## Palmitate versus vehicle: matrix metabolites of isolated mouse skeletal muscle mitochondria after 20 minutes

Isolated skeletal muscle mitochondria from female C57BL/6J mice were incubated for 20 minutes with 9 µM palmitate or ethanol vehicle. The matrix was then released from the pelleted mitochondria by freeze–thaw and analysed by GC-MS. Palmitate is broken down by beta-oxidation to acetyl-CoA, which enters the TCA cycle.

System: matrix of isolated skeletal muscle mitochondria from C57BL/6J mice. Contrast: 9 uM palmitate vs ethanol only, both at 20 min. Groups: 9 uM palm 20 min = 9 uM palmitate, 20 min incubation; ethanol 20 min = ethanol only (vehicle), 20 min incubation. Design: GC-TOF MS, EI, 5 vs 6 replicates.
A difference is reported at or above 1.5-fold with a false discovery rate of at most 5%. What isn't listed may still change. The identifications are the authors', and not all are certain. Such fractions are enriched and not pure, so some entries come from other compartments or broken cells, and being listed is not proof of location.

Of 51 compounds compared, 1 was higher and none lower in “9 uM palm 20 min” than in “ethanol 20 min”.

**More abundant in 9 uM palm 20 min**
molecule,factor,consistent_replicates
Malic acid,4.1×,5/5

Malate rose in the matrix with palmitate. This is consistent with increased TCA-cycle flux when fatty acid–derived acetyl-CoA is supplied.